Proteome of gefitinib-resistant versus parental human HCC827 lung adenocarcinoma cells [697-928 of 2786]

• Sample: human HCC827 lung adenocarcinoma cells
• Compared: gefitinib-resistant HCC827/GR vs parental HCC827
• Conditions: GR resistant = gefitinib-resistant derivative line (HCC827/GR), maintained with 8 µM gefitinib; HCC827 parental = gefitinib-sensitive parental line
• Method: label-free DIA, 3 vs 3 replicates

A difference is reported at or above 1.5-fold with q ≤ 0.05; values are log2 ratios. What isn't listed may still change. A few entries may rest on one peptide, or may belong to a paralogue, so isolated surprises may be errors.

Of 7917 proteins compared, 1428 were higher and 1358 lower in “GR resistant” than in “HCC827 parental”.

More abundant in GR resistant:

| gene | description | log2 fold change | same direction in |
| --- | --- | --- | --- |
| PLCB4 | 1-phosphatidylinositol 4,5-bisphosphate phosphodiesterase beta-4 | +1.9 | 3/3 |
| ACADM | Medium-chain specific acyl-CoA dehydrogenase, mitochondrial | +1.9 | 3/3 |
| CUX1 | Homeobox protein cut-like 1 | +1.9 | 3/3 |
| TMEM163 | Transmembrane protein 163 | +1.9 | 3/3 |
| IST1 | IST1 homolog | +1.9 | 3/3 |
| SELENBP1 | Methanethiol oxidase | +1.9 | 3/3 |
| CNN3 | Calponin-3 | +1.9 | 3/3 |
| RRAD | GTP-binding protein RAD | +1.9 | 3/3 |
| TPD52L1 | Tumor protein D53 | +1.9 | 3/3 |
| CSRP2 | Cysteine and glycine-rich protein 2 | +1.9 | 3/3 |
| ITGA5 | Integrin alpha-5 | +1.9 | 3/3 |
| C1S | Complement C1s subcomponent | +1.9 | 3/3 |
| FKBP9 | Peptidyl-prolyl cis-trans isomerase FKBP9 | +1.8 | 3/3 |
| PLA2G15 | Lysosomal phospholipase A and acyltransferase | +1.8 | 3/3 |
| KIAA0586 | Protein TALPID3 | +1.8 | 2/2 |
| FSCN1 | Fascin | +1.8 | 3/3 |
| CRTAP | Cartilage-associated protein | +1.8 | 3/3 |
| ENPP4 | Bis(5'-adenosyl)-triphosphatase ENPP4 | +1.8 | 3/3 |
| ATP6V1H | V-type proton ATPase subunit H | +1.8 | 3/3 |
| PBXIP1 | Pre-B-cell leukemia transcription factor-interacting protein 1 | +1.8 | 3/3 |
| CKB | Creatine kinase B-type | +1.8 | 3/3 |
| FARP1 | FERM, ARHGEF and pleckstrin domain-containing protein 1 | +1.8 | 3/3 |
| EVA1B | Protein eva-1 homolog B | +1.8 | 3/3 |
| ACSF3 | Malonate--CoA ligase ACSF3, mitochondrial | +1.8 | 3/3 |
| TPR | Nucleoprotein TPR | +1.8 | 3/3 |
| STX7 | Syntaxin-7 | +1.8 | 3/3 |
| HNMT | Histamine N-methyltransferase | +1.8 | 3/3 |
| D2HGDH | D-2-hydroxyglutarate dehydrogenase, mitochondrial | +1.8 | 3/3 |
| VPS54 | Vacuolar protein sorting-associated protein 54 | +1.8 | 3/3 |
| GPRC5A | Retinoic acid-induced protein 3 | +1.8 | 3/3 |
| ARL4A | ADP-ribosylation factor-like protein 4A | +1.8 | 3/3 |
| FLNB | Filamin-B | +1.8 | 3/3 |
| FLOT1 | Flotillin-1 | +1.8 | 3/3 |
| LGALS1 | Galectin-1 | +1.8 | 3/3 |
| CAVIN1 | Caveolae-associated protein 1 | +1.7 | 3/3 |
| CD44 | CD44 antigen | +1.7 | 3/3 |
| HEBP1 | Heme-binding protein 1 | +1.7 | 3/3 |
| TPMT | Thiopurine S-methyltransferase | +1.7 | 3/3 |
| PPL | Periplakin | +1.7 | 3/3 |
| ENDOG | Endonuclease G, mitochondrial | +1.7 | 3/3 |
| MYEF2 | Myelin expression factor 2 | +1.7 | 3/3 |
| ACAT1 | Acetyl-CoA acetyltransferase, mitochondrial | +1.7 | 3/3 |
| SCARB1 | Scavenger receptor class B member 1 | +1.7 | 3/3 |
| PGK2 | Phosphoglycerate kinase 2 | +1.7 | 3/3 |
| P3H4 | Endoplasmic reticulum protein SC65 | +1.7 | 3/3 |
| TECPR1 | Tectonin beta-propeller repeat-containing protein 1 | +1.7 | 3/3 |
| ANKMY2 | Ankyrin repeat and MYND domain-containing protein 2 | +1.7 | 3/3 |
| ABCB6 | ATP-binding cassette sub-family B member 6 | +1.7 | 3/3 |
| GNS | N-acetylglucosamine-6-sulfatase | +1.7 | 3/3 |
| GBE1 | 1,4-alpha-glucan-branching enzyme | +1.7 | 3/3 |
| PNPLA2 | Patatin-like phospholipase domain-containing protein 2 | +1.7 | 3/3 |
| CAPN5 | Calpain-5 | +1.7 | 3/3 |
| SLC39A1 | Zinc transporter ZIP1 | +1.7 | 3/3 |
| CRAT | Carnitine O-acetyltransferase | +1.7 | 3/3 |
| NUDT18 | 8-oxo-dGDP phosphatase NUDT18 | +1.7 | 3/3 |
| PAPSS2 | Bifunctional 3'-phosphoadenosine 5'-phosphosulfate synthase 2 | +1.7 | 3/3 |
| ACY1 | Aminoacylase-1 | +1.7 | 3/3 |
| RAB3B | Ras-related protein Rab-3B | +1.7 | 3/3 |

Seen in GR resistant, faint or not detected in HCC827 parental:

| symbol | name | replicates detected |
| --- | --- | --- |
| CDH2 | Cadherin-2 | 3/3 |
| PPP1R3G | Protein phosphatase 1 regulatory subunit 3G | 3/3 |
| HNF1A | Hepatocyte nuclear factor 1-alpha | 3/3 |
| CDK14 | Cyclin-dependent kinase 14 | 3/3 |
| ERO1B | ERO1-like protein beta | 3/3 |
| SLCO4C1 | Solute carrier organic anion transporter family member 4C1 | 3/3 |
| ACCS | 1-aminocyclopropane-1-carboxylate synthase-like protein 1 | 3/3 |
| SLC22A4 | Solute carrier family 22 member 4 | 3/3 |
| KCNJ13 | Inward rectifier potassium channel 13 | 3/3 |
| CABP1 | Calcium-binding protein 1 | 3/3 |
| PGBD5 | PiggyBac transposable element-derived protein 5 | 3/3 |
| RASSF6 | Ras association domain-containing protein 6 | 3/3 |
| PCSK6 | Proprotein convertase subtilisin/kexin type 6 | 3/3 |
| CHFR | E3 ubiquitin-protein ligase CHFR | 3/3 |
| HLA-DMB | HLA class II histocompatibility antigen, DM beta chain | 3/3 |
| ADPRH/ADPRHL1 | ADP-ribosylhydrolase ARH1 | 3/3 |
| TBXAS1 | Thromboxane-A synthase | 3/3 |
| DUSP9 | Dual specificity protein phosphatase 9 | 3/3 |
| BCL2 | Apoptosis regulator Bcl-2 | 3/3 |
| GAREM1 | GRB2-associated and regulator of MAPK protein 1 | 3/3 |
| ULBP2 | UL16-binding protein 2 | 3/3 |
| TMEM44 | Transmembrane protein 44 | 3/3 |
| ANKRD2 | Ankyrin repeat domain-containing protein 2 | 3/3 |
| TSPAN33 | Tetraspanin-33 | 3/3 |
| PLSCR4 | Phospholipid scramblase 4 | 3/3 |
| CREB5 | Cyclic AMP-responsive element-binding protein 5 | 3/3 |
| PPP1R3E | Protein phosphatase 1 regulatory subunit 3E | 3/3 |
| F2R | Proteinase-activated receptor 1 | 3/3 |
| LDOC1 | Protein LDOC1 | 3/3 |
| GPR155 | Lysosomal cholesterol signaling protein | 3/3 |
| ERICH5 | Glutamate-rich protein 5 | 3/3 |
| SLC26A1 | Sulfate anion transporter 1 | 3/3 |
| DBNDD1 | Dysbindin domain-containing protein 1 | 3/3 |
| MTCL3 | Microtubule cross-linking factor 3 | 3/3 |
| VPS9D1 | VPS9 domain-containing protein 1 | 3/3 |
| EPB41L4A | Band 4.1-like protein 4A | 3/3 |
| BRSK2 | Serine/threonine-protein kinase BRSK2 | 3/3 |
| HERC3 | Probable E3 ubiquitin-protein ligase HERC3 | 3/3 |
| TULP3 | Tubby-related protein 3 | 3/3 |
| ACSM2A | Acyl-coenzyme A synthetase ACSM2A, mitochondrial | 3/3 |
| H1-2 | Histone H1.2 | 3/3 |
| KLHL24 | Kelch-like protein 24 | 3/3 |
| PRAME | Melanoma antigen preferentially expressed in tumors | 3/3 |
| RBAK | RB-associated KRAB zinc finger protein | 3/3 |
| GLYCTK | Glycerate kinase | 3/3 |
| FRMD3 | FERM domain-containing protein 3 | 3/3 |
| MTARC2 | Mitochondrial amidoxime reducing component 2 | 3/3 |
| ADD2 | Beta-adducin | 3/3 |
| DAGLA | Diacylglycerol lipase-alpha | 3/3 |
| SMIM7 | Small integral membrane protein 7 | 3/3 |
| ATP6V0A4 | V-type proton ATPase 116 kDa subunit a 4 | 3/3 |
| ACMSD | 2-amino-3-carboxymuconate-6-semialdehyde decarboxylase | 3/3 |
| ABCB11 | Bile salt export pump | 3/3 |
| CDKN1C | Cyclin-dependent kinase inhibitor 1C | 3/3 |
| FSTL3 | Follistatin-related protein 3 | 3/3 |
| NATD1 | Protein NATD1 | 3/3 |
| FAM219A | Protein FAM219A | 3/3 |
| NOSTRIN | Nostrin | 3/3 |

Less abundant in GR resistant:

| symbol | description | log2 fold change | same direction in |
| --- | --- | --- | --- |
| THAP12 | 52 kDa repressor of the inhibitor of the protein kinase | -1.6 | 3/3 |
| HMGB2 | High mobility group protein B2 | -1.6 | 3/3 |
| HSP90AB4P | Putative heat shock protein HSP 90-beta 4 | -1.6 | 3/3 |
| POLD1 | DNA polymerase delta catalytic subunit | -1.6 | 3/3 |
| MCM4 | DNA replication licensing factor MCM4 | -1.6 | 3/3 |
| C19orf47 | Uncharacterized protein C19orf47 | -1.6 | 3/3 |
| EDIL3 | EGF-like repeat and discoidin I-like domain-containing protein 3 | -1.6 | 2/2 |
| FHIP1A | FHF complex subunit HOOK-interacting protein 1A | -1.6 | 3/3 |
| GPATCH4 | G patch domain-containing protein 4 | -1.6 | 3/3 |
| SPAG5 | Sperm-associated antigen 5 | -1.6 | 2/2 |
| RBM3 | RNA-binding protein 3 | -1.6 | 3/3 |
| RRP15 | RRP15-like protein | -1.6 | 3/3 |
| GNPNAT1 | Glucosamine 6-phosphate N-acetyltransferase | -1.6 | 3/3 |
| PSPH | Phosphoserine phosphatase | -1.6 | 3/3 |
| PSME2 | Proteasome activator complex subunit 2 | -1.6 | 3/3 |
| RWDD1 | RWD domain-containing protein 1 | -1.6 | 3/3 |
| VRK1 | Serine/threonine-protein kinase VRK1 | -1.6 | 3/3 |
| MBOAT2 | Membrane-bound glycerophospholipid O-acyltransferase 2 | -1.6 | 3/3 |
| FAM3C | Protein FAM3C | -1.6 | 3/3 |
| MPZL2 | Myelin protein zero-like protein 2 | -1.6 | 3/3 |
| ARL13B | ADP-ribosylation factor-like protein 13B | -1.6 | 3/3 |
| SPINT1 | Kunitz-type protease inhibitor 1 | -1.6 | 2/2 |
| MCM5 | DNA replication licensing factor MCM5 | -1.6 | 3/3 |
| RRM1 | Ribonucleoside-diphosphate reductase large subunit | -1.6 | 3/3 |
| FANCD2 | Fanconi anemia group D2 protein | -1.6 | 3/3 |
| H1-5 | Histone H1.5 | -1.6 | 3/3 |
| TOP1 | DNA topoisomerase 1 | -1.6 | 3/3 |
| VOPP1 | WW domain binding protein VOPP1 | -1.6 | 3/3 |
| SYNCRIP | Heterogeneous nuclear ribonucleoprotein Q | -1.6 | 3/3 |
| CTSS | Cathepsin S | -1.6 | 3/3 |
| ARK2N | Protein ARK2N | -1.5 | 3/3 |
| MDC1 | Mediator of DNA damage checkpoint protein 1 | -1.5 | 3/3 |
| TYMS | Thymidylate synthase | -1.5 | 3/3 |
| STK17B | Serine/threonine-protein kinase 17B | -1.5 | 2/2 |
| GTPBP2 | GTP-binding protein 2 | -1.5 | 3/3 |
| PEDS1 | Plasmanylethanolamine desaturase 1 | -1.5 | 3/3 |
| ACSM3 | Acyl-coenzyme A synthetase ACSM3, mitochondrial | -1.5 | 3/3 |
| POLDIP3 | Polymerase delta-interacting protein 3 | -1.5 | 3/3 |
| TTI1 | TELO2-interacting protein 1 homolog | -1.5 | 3/3 |
| C11orf98 | Uncharacterized protein C11orf98 | -1.5 | 3/3 |
| MYBBP1A | Myb-binding protein 1A | -1.5 | 3/3 |
| NUS1 | Dehydrodolichyl diphosphate synthase complex subunit NUS1 | -1.5 | 3/3 |
| HMOX2 | Heme oxygenase 2 | -1.5 | 3/3 |
| RIOX2 | Ribosomal oxygenase 2 | -1.5 | 3/3 |
| LYAR | Cell growth-regulating nucleolar protein | -1.5 | 3/3 |
| AREG | Amphiregulin | -1.5 | 3/3 |
| ZBTB2 | Zinc finger and BTB domain-containing protein 2 | -1.5 | 2/2 |
| FAM241A | Uncharacterized protein FAM241A | -1.5 | 3/3 |
| RDH10 | Retinol dehydrogenase 10 | -1.5 | 3/3 |
| UCK2 | Uridine-cytidine kinase 2 | -1.5 | 3/3 |
| RGS10 | Regulator of G-protein signaling 10 | -1.5 | 3/3 |
| ZNF43 | Zinc finger protein 43 | -1.5 | 2/2 |
| RLF | Zinc finger protein Rlf | -1.5 | 3/3 |
| LTO1 | Protein LTO1 homolog | -1.5 | 2/2 |
| LY96 | Lymphocyte antigen 96 | -1.5 | 3/3 |
| TTC4 | Tetratricopeptide repeat protein 4 | -1.5 | 3/3 |
| REXO4 | RNA exonuclease 4 | -1.5 | 3/3 |
| GXYLT1 | Glucoside xylosyltransferase 1 | -1.5 | 3/3 |

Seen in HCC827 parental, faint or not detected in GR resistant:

| gene | name | replicates detected |
| --- | --- | --- |
| HCFC2 | Host cell factor 2 | 3/3 |
| DEFB4A | Defensin beta 4A | 3/3 |
| LCK | Tyrosine-protein kinase Lck | 3/3 |
| SLC2A3 | Solute carrier family 2, facilitated glucose transporter member 3 | 3/3 |
| PTTG1 | Securin | 3/3 |
| FOSL1 | Fos-related antigen 1 | 3/3 |
| TBC1D30 | TBC1 domain family member 30 | 3/3 |
| EPB41L3 | Band 4.1-like protein 3 | 3/3 |
| NAV2 | Neuron navigator 2 | 3/3 |
| KNL1 | Outer kinetochore KNL1 complex subunit KNL1 | 3/3 |
| GJA1 | Gap junction alpha-1 protein | 3/3 |
| SKA2 | Spindle and kinetochore-associated protein 2 | 3/3 |
| C15orf39 | Uncharacterized protein C15orf39 | 3/3 |
| RAB7B | Ras-related protein Rab-7b | 3/3 |
| N4BP2 | NEDD4-binding protein 2 | 3/3 |
| YBX2 | Y-box-binding protein 2 | 3/3 |
| S100A14 | Protein S100-A14 | 3/3 |
| PEX10 | Peroxisome biogenesis factor 10 | 3/3 |
| TMPRSS11E | Transmembrane protease serine 11E | 3/3 |
| BRIP1 | Fanconi anemia group J protein | 3/3 |
| KLRG2 | Killer cell lectin-like receptor subfamily G member 2 | 3/3 |
| C6orf89 | Bombesin receptor-activated protein C6orf89 | 3/3 |
| MAGEB2 | Melanoma-associated antigen B2 | 3/3 |
| ATAD5 | ATPase family AAA domain-containing protein 5 | 3/3 |
| BIN3 | Bridging integrator 3 | 3/3 |
| ANKH | Mineralization regulator ANKH | 3/3 |
| SCLT1 | Sodium channel and clathrin linker 1 | 3/3 |
| BLM | RecQ-like DNA helicase BLM | 3/3 |
| CDCA8 | Borealin | 3/3 |
| GALNT6 | Polypeptide N-acetylgalactosaminyltransferase 6 | 3/3 |
| HLA-DRA | HLA class II histocompatibility antigen, DR alpha chain | 3/3 |
| BCL2L2 | Bcl-2-like protein 2 | 3/3 |
| TTC9 | Tetratricopeptide repeat protein 9A | 3/3 |
| PRR11 | Proline-rich protein 11 | 3/3 |
| TMC5 | Transmembrane channel-like protein 5 | 3/3 |
| TMC4 | Voltage-gated chloride channel TMC4 | 3/3 |
| GMNN | Geminin | 3/3 |
| CCNB2 | G2/mitotic-specific cyclin-B2 | 3/3 |
| TNFRSF6B | Tumor necrosis factor receptor superfamily member 6B | 3/3 |
| SLC9A7 | Sodium/hydrogen exchanger 7 | 3/3 |
| CLK1 | Dual specificity protein kinase CLK1 | 3/3 |
| ARL5B | ADP-ribosylation factor-like protein 5B | 3/3 |
| SCML2 | Sex comb on midleg-like protein 2 | 3/3 |
| ZNF595 | Zinc finger protein 595 | 3/3 |
| SLCO2A1 | Solute carrier organic anion transporter family member 2A1 | 3/3 |
| PIGA | Phosphatidylinositol N-acetylglucosaminyltransferase subunit A | 3/3 |
| ZMYND11 | Zinc finger MYND domain-containing protein 11 | 3/3 |
| NECTIN1 | Nectin-1 | 3/3 |
| POF1B | Protein POF1B | 3/3 |
| SPICE1 | Spindle and centriole-associated protein 1 | 3/3 |
| RBM23 | Probable RNA-binding protein 23 | 3/3 |
| TIPIN | TIMELESS-interacting protein | 3/3 |
| ARHGAP11A | Rho GTPase-activating protein 11A | 3/3 |
| ACP3 | Prostatic acid phosphatase | 3/3 |
| CLSPN | Claspin | 3/3 |
| SPARC | SPARC | 3/3 |
| RAB39A | Ras-related protein Rab-39A | 3/3 |
| IGFBP2 | Insulin-like growth factor-binding protein 2 | 3/3 |